Title: Apoc3 (Apolipoprotein C-III) in Mus musculus [P33622]

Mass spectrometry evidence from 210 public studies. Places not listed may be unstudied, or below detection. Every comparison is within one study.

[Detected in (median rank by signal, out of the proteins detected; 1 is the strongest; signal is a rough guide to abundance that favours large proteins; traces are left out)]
- afferent mesenteric lymph: no. 41 of 330 (1 study)
- blood serum: no. 40 of 310 (6 studies, 29 to 120)
- efferent mesenteric lymph: no. 46 of 350 (1 study)
- blood plasma: no. 52 of 450 (20 studies, middle half 40 to 64)
- ascites: no. 150 of 1500 (2 studies, 95 to 210)
- synovial fluid: no. 250 of 2000 (1 study)
- blood plasma (Mus musculus with Candida albicans): no. 120 of 450 (1 study)
- cecal submucosal edema: no. 370 of 2100 (1 study)
- amniotic fluid: no. 270 of 530 (1 study)
- cerebrospinal fluid: no. 560 of 1800 (5 studies, 130 to 1000)
- intestine: no. 1400 of 7800 (2 studies, 950 to 1800)
- epididymal white adipose tissue: no. 1100 of 5300 (4 studies, 1000 to 2100)
- hepatocytes: no. 1100 of 3900 (3 studies, 680 to 1300)
- right atrium: no. 1300 of 5500 (1 study)
- subcutaneous white adipose tissue: no. 1300 of 6100 (3 studies, 1100 to 2100)
- bloodstream-form parasites (Trypanosoma brucei brucei with Mus musculus): no. 1300 of 5300 (1 study)
- small intestine: no. 1500 of 6900 (1 study)
- aorta: no. 1200 of 3600 (5 studies, 630 to 1700)
- left atrium: no. 1400 of 5500 (1 study)
- heart infarct border zone: no. 1100 of 2900 (1 study)
- brown adipose tissue: no. 1300 of 4300 (5 studies, 880 to 2800)
- lung tumor: no. 1300 of 4400 (1 study)
- small mesenteric artery: no. 660 of 1100 (1 study)
- sciatic nerve: no. 1700 of 6700 (4 studies, 1200 to 2300)
- neuroblastoma tumor: no. 1900 of 8200 (2 studies, 1200 to 2600)
- gonadal white adipose tissue: no. 690 of 1000 (1 study)
- adipose tissue: no. 1800 of 6500 (1 study)
- left ventricle: no. 1400 of 3700 (4 studies, 970 to 2800)
- lung: no. 1800 of 5800 (13 studies, middle half 1300 to 2600)
- liver: no. 1700 of 4800 (71 studies, middle half 1000 to 2400)
- testis: no. 2300 of 8600 (3 studies, 1700 to 3700)
- right ventricle: no. 1500 of 3600 (2 studies, 1200 to 1800)
- skin: no. 1400 of 2600 (2 studies, 1000 to 1700)
- skeletal muscle: no. 1700 of 3800 (8 studies, middle half 1400 to 2600)
- diaphragm: no. 2200 of 6100 (1 study)
- gonadal adipose tissue: no. 2300 of 6400 (1 study)
- muscle: no. 1700 of 3500 (1 study)
- colon: no. 2600 of 7500 (1 study)
- heart left ventricle: no. 1900 of 4200 (1 study)
- heart: no. 1800 of 3600 (27 studies, middle half 910 to 2300)
- mammary xenograft tumor (Homo sapiens with Mus musculus): no. 2800 of 8100 (1 study)
- gonadal white adipocytes: no. 2700 of 7600 (1 study)
- paw skin: no. 2600 of 6900 (2 studies, 2500 to 2700)
- pancreatic ductal adenocarcinoma xenograft (Homo sapiens with Mus musculus): no. 1700 of 2800 (1 study)
- kidney: no. 2500 of 5900 (12 studies, middle half 1800 to 3100)
- quadriceps muscle: no. 1900 of 3100 (1 study)
- sublingual gland: no. 2500 of 3900 (1 study)
- forepaw: no. 2400 of 3500 (1 study)
- submandibular gland: no. 2500 of 3900 (1 study)
- spleen: no. 3700 of 8100 (7 studies, 2000 to 5200)
- hypothalamus: no. 3300 of 6300 (3 studies, 2200 to 3900)
- ovary: no. 3600 of 6900 (2 studies, 3400 to 3800)
- sperm: no. 2800 of 4000 (2 studies, 1800 to 3700)
- dentate gyrus: no. 3100 of 4700 (1 study)
- ileum: no. 3600 of 6100 (1 study)
- dorsal root ganglion: no. 4900 of 8800 (2 studies, 4000 to 5900)
- cerebral cortex: no. 4600 of 6800 (1 study)

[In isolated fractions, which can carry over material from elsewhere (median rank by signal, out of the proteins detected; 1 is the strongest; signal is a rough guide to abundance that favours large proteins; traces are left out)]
- blood plasma, VLDL: no. 2 of 170 (1 study)
- blood serum, VLDL: no. 10 of 960 (1 study)
- blood serum, chylomicrons: no. 6 of 320 (1 study)
- blood serum, LDL: no. 7 of 400 (1 study)
- blood plasma, extracellular vesicles: no. 26 of 1200 (2 studies, 21 to 31)
- blood serum, depleted of abundant proteins: no. 23 of 760 (4 studies, 6 to 55)
- blood serum, HDL: no. 28 of 610 (1 study)
- blood serum, extracellular vesicles (Mus musculus with Leishmania infantum): no. 47 of 280 (1 study)
- heart, membranes: no. 460 of 2700 (1 study)
- liver, mitochondria: no. 520 of 2200 (1 study)
- liver, membranes: no. 810 of 3500 (1 study)

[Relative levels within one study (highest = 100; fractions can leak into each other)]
- lung 100
- subcutaneous white adipose tissue 100, lung 87, heart 84, gonadal adipose tissue 83, down to stomach 20
- sciatic nerve 100, paw skin 45, dorsal root ganglion 23, dorsal spinal cord 11

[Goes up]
- aorta of C57BL/6J mice | LPS (4 h) vs saline | 2.6× (n=3)
- aorta arch of adult male Ldlr-/- mice | high-fat diet vs normal chow diet | 1.8× (n=5)
- inguinal white adipose tissue of adult male C57BL/6J mice | high-fat diet-induced obesity vs chow-fed control | 1.7× (n=5)
- intestinal epithelial cells isolated from the colon of mice | wild-type Citrobacter rodentium infection vs uninfected | 1.6× (n=2)
- kidney of adult mice | unilateral ureteral obstruction vs sham operation | 1.7× (n=5)
- mitochondria isolated from liver of adult C3H/HeJ mice | DEN-induced tumor vs nontumor tissue of DEN-treated mice | 1.6× (n=9)
- liver of BALB/c nude mice | SEKI melanoma xenograft cachexia vs tumour-free controls, females | 1.4× (n=2)
- liver of C57BL/6J mice | 4 weeks vs 1 week of age | 4× (n=10)
- liver of male C57BL/6J mice | cold (5 °C) vs thermoneutral (30 °C), 3 weeks | 1.6× (n=8)
- lung of adult C57BL/6J mice | bleomycin (21 days) vs PBS, in wild type | 1.4× (n=3)
- pancreas of mice | cerulein-induced acute pancreatitis vs sham | 2.6× (n=6)
- superior mesenteric artery of 14-week-old mice | smooth muscle-specific LRP1 knockout vs wild type | quantified only in LRP1 knockout (n=4)
- tears of adult female mice | corneal abrasion (18 h) vs basal, in Pax6+/- mutant mice | 10× (n=5)
- 24 h urine collections from adult LRP2(fl/fl);apoE-Cre mice | proximal tubule megalin deletion vs Cre-negative control, before cardiac arrest and CPR | 6.8× (n=2)

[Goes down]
- blood plasma of C57BL/6J wild-type mice | Candida albicans infection vs naive, in wild-type mice | 3.6× (n=6)
- blood plasma of 8-week-old C57BL/6J wild-type mice | yeast infection (72 h) vs naive, in wild-type mice | 3.6× (n=6)
- blood plasma of C57BL/6 (Black) mice | 5 days after Trypanosoma brucei brucei infection vs before infection, in control Black mice | 4.5× (n=4)
- blood plasma of haptoglobin-knockout mice | 5 days after Trypanosoma brucei brucei infection vs before infection, in haptoglobin-knockout mice | 2.2× (n=4)
- blood plasma of C57BL/6 (Black) mice | 12 days after Trypanosoma brucei brucei infection vs before infection, in control Black mice | 3.2× (n=3)
- blood plasma of haptoglobin-knockout mice | 12 days after Trypanosoma brucei brucei infection vs before infection, in haptoglobin-knockout mice | 3× (n=3)
- serum of adult male DBA/2 mice | malaria-associated ARDS at 7 days post-infection vs uninfected control | 3.7× (n=4)
- serum of adult male DBA/2 mice | malaria-associated ARDS at 9 days post-infection vs uninfected control | 3.7× (n=4)
- DTT/ACN-treated serum of adult male DBA/2 mice | malaria-associated ARDS at 7 days post-infection vs uninfected control | 2.3× (n=4)
- TCA/acetone-precipitated serum of adult male DBA/2 mice | malaria-associated ARDS at 7 days post-infection vs uninfected control | 3.5× (n=4)
- TCA/acetone-precipitated serum of adult male DBA/2 mice | malaria-associated ARDS at 9 days post-infection vs uninfected control | 3.7× (n=4)
- serum of mice | H. pylori gavage (4 weeks) vs water gavage | 3× (n=6)
- epididymal visceral white adipose tissue of mice | 4 weeks high-fat diet then 4 weeks chow vs 8 weeks regular chow | 3.9× (n=5)
- hearts of 26-day-old Bud23 fl/fl mice | Bud23 knockout (Mck-Cre) vs Cre-negative littermate control | 1.7× (n=3)
- heart tissue of mice | heterozygous Chchd10 mutant knock-in vs wild type | 1.4× (n=4)
- ileum of mice | treated vs untreated | 3.8× (n=8)
- ultrapure mitochondria isolated from liver of adult male C57BL/6N mice on a chow diet | IMT vs vehicle, both on a chow diet | 1.6× (n=3)
- liver of adult male C57BL/6J mice | high-fat diet alternating with ketogenic diet vs high-fat diet alone | 1.6× (n=2)
- livers of adult female mice after 24 h fasting | hepatocyte Tsc1 knockout vs wild type | 1.6× (n=4)
- livers of adult female mice after 24 h fasting | hepatocyte Tsc1 knockout with RagA GTP vs wild type | 1.4× (n=4)
- liver of adult male CD2F1 mice | C26 tumour-bearing cachexia vs PBS control, both vehicle-treated | 2.2× (n=4)

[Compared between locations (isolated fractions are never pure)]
- Mus musculus | dorsal spinal cord vs dorsal root ganglia | 2.1× lower (n=6)
- Mus musculus | villi vs crypts, both pair-fed | 4.6× higher (n=7)
- Mus musculus nuclear extract | kidney vs liver, ZT4 | 11× higher (n=3)
- Mus musculus nuclear extract | kidney vs liver, ZT7 | 2.7× higher (n=3)
- Mus musculus | lung vs kidney | quantified only in lung (n=3)